Polar metabolites (HILIC positive mode) in surface particulate matter of the oxygenated North Pacific Gyre, 15 m

Seawater from 15 m in the oxygenated North Pacific subtropical gyre was filtered onto 0.2 µm filters and the retained particles, mainly microbial plankton, were extracted for polar metabolites. This nutrient-poor open-ocean site serves as an oxygenated reference for the eastern tropical North Pacific oxygen deficient zone. Compounds were measured by targeted hydrophilic-interaction LC-MS in positive ion mode.

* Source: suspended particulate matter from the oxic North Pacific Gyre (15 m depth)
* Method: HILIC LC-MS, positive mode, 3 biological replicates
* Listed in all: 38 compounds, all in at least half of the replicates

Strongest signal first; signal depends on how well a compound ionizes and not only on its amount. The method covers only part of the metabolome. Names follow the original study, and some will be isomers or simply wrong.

* Betaine
* Dimethylsulfoniopropionate
* Guanine
* Adenine
* Trigonelline
* Homarine
* Trimethylamine N-oxide
* Cytosine
* Turicine
* Leucine
* Glutamic acid
* Adenosine
* Carnitine
* Stachydrine
* 4-Hydroxyisoleucine
* Glutamine
* Proline
* Nicotinic acid or Nicotinamide
* Arginine
* Deoxyadenosine
* Creatine
* CAR 2:0
* Tyrosine
* Arsenobetaine
* Aspartic acid
* Guanosine
* Glucosylglycerol
* beta-Alanine
* Sarcosine
* Methionine sulfoxide
* trans-4-Hydroxyproline
* Asparagine
* CAR 4:0
* S-Adenosylhomocysteine
* S-Adenosylmethionine
* Hypotaurine
* Cystathionine
* Chitobiose

Glycine betaine and dimethylsulfoniopropionate give by far the strongest signals, followed at a distance by the nucleobases guanine and adenine. Because ionization efficiency varies by compound, cross-compound ranks are approximate.